Title: Cecal contents metabolites in gnotobiotic mice colonized with Clostridium sporogenes fldC mutant versus wild type

Germ-free Swiss Webster mice were mono-colonized with either wild-type Clostridium sporogenes or an isogenic mutant with an insertion in fldC, a subunit of phenyllactate dehydratase. This enzyme converts aryllactates to arylacrylates in the reductive pathway that turns phenylalanine, tyrosine and tryptophan into phenylpropionic, 4-hydroxyphenylpropionic and indole-3-propionic acids. Cecal contents were profiled by GC-TOF metabolomics four weeks after colonization.

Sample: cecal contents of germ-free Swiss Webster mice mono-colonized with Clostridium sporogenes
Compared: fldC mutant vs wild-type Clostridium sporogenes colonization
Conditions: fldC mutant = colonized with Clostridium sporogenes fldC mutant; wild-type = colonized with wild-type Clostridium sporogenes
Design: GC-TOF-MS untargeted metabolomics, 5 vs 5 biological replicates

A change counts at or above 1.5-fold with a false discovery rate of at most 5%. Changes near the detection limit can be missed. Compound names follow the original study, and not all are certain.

Of 219 compounds compared, 9 were higher and 3 lower in “fldC mutant” than in “wild-type”.

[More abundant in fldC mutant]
{"molecule": "4-Hydroxyphenyllactic acid", "fold change": "340×", "q": "1e-10"}
{"molecule": "3-Phenyllactic acid", "fold change": "260×", "q": "8e-11"}
{"molecule": "Phenylpyruvic acid", "fold change": "260×", "q": "4e-11"}
{"molecule": "Indole-3-lactic acid", "fold change": "190×", "q": "2e-11"}
{"molecule": "Phenaceturic acid", "fold change": "41×", "q": "4e-07"}
{"molecule": "4-Hydroxyphenylacetic acid", "fold change": "18×", "q": "6e-08"}
{"molecule": "Phenylacetic acid", "fold change": "2.4×", "q": 0.006}
{"molecule": "Mucic acid", "fold change": "2.3×", "q": 0.003}
{"molecule": "2-Hydroxybutyric acid", "fold change": "1.7×", "q": 0.03}

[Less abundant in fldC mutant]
{"name": "3-(4-Hydroxyphenyl)propionic acid", "fold change": "120×", "q": "2e-09"}
{"name": "Hydrocinnamic acid", "fold change": "32×", "q": "2e-08"}
{"name": "Indole-3-propionic acid", "fold change": "23×", "q": "6e-08"}

Blocking the dehydratase causes the intermediates upstream of it (3-phenyllactic, 4-hydroxyphenyllactic and indole-3-lactic acids and phenylpyruvic acid) to build up, while the arylpropionate end products fall sharply. Phenylacetic and 4-hydroxyphenylacetic acids rise, pointing to flux diverted into the oxidative branch of aromatic amino acid metabolism. Phenaceturic acid, the glycine conjugate of phenylacetate, also increases.